# yfdI (Uncharacterized protein YfdI), Escherichia coli [P76507]

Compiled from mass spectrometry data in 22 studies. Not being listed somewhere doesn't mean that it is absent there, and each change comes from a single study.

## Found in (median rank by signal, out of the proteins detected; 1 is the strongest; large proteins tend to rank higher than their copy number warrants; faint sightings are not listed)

• cultured cells: no. 1200 of 2200 (17 studies, middle half 880 to 1400)
• biofilm: no. 1500 of 2400 (1 study)

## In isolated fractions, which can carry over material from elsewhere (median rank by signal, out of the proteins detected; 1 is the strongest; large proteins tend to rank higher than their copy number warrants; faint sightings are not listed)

• cultured cells, membrane vesicles, gradient fraction 4: no. 170 of 2000 (1 study)
• cultured cells, membrane vesicles, gradient fraction 3: no. 170 of 1600 (1 study)
• cultured cells, membrane vesicles, gradient fraction 5: no. 220 of 2000 (1 study)
• cultured cells, membrane vesicles, gradient fraction 2: no. 140 of 760 (1 study)
• cultured cells, membrane vesicles, gradient fraction 6: no. 270 of 2000 (1 study)
• cultured cells, protein aggregates: no. 320 of 2400 (1 study)
• cultured cells, membranes: no. 320 of 2000 (1 study)
• cultured cells, membrane vesicles, gradient fraction 7: no. 320 of 2000 (1 study)
• cultured cells, membrane vesicles, gradient fraction 11: no. 330 of 1900 (1 study)
• cultured cells, membrane vesicles: no. 370 of 1500 (1 study)
• cultured cells, membrane vesicles, gradient fraction 8: no. 440 of 2000 (1 study)

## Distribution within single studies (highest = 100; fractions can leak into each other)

• fractions of cultured cells: membrane vesicles, gradient fraction 4 100, membrane vesicles, gradient fraction 3 91, membrane vesicles, gradient fraction 5 73, membrane vesicles, gradient fraction 2 65, down to membrane vesicles 34
• fractions of cultured cells: Tris/SDS-soluble fraction 100, Tris/Triton X-100-soluble fraction 24

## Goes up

• aerobic vs anaerobic growth, wild type — Escherichia coli K-12 MG1655 cells grown in MOPS glucose minimal medium — 2.4× (n=3)
• hfq deletion vs wild type — Escherichia coli K-12 MG1655 cells grown in Gutnick minimal medium and nitrogen-starved for 24 h — 2.3× (n=3)
• 5x rnpA49 amplification vs rnpA49 parent, both at 30 C — Escherichia coli K-12 MG1655 cultures — 2× (n=2)
• glucose plus casamino acids vs glucose only, wild type — Escherichia coli BW25113 cells grown in M9 minimal medium — 2× (n=3)
• glucose plus casamino acids vs glucose only, argR deletion — Escherichia coli BW25113 cells grown in M9 minimal medium — quantified only in argR CAA (n=3)

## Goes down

• rpoB H526Y mutant vs wild type — Escherichia coli MG1655 cultures grown to mid-log phase — 8.2× (n=3)
• 5x rnpA49 amplification vs rnpA49 parent, both at 40 C — Escherichia coli K-12 MG1655 cultures — 2.2× (n=2)
• argR deletion vs wild type, both in glucose — Escherichia coli BW25113 cells grown in M9 minimal medium — quantified only in WT glucose (n=3)
• tolC ybjP double deletion vs wild type, exponential phase — Escherichia coli BW25113 cells grown in Mueller Hinton broth, exponential phase — 1.6× (n=3)
• Resc4 expression vs natural metC expression — soluble fraction of E. coli delta metC cells grown in minimal medium to stationary phase — 4× (n=3)

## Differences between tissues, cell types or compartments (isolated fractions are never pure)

• Tris/SDS-soluble fraction vs Tris-soluble fraction — Escherichia coli K-12 MG1655 cells grown in LB to early stationary phase — quantified only in SDS-soluble (n=3)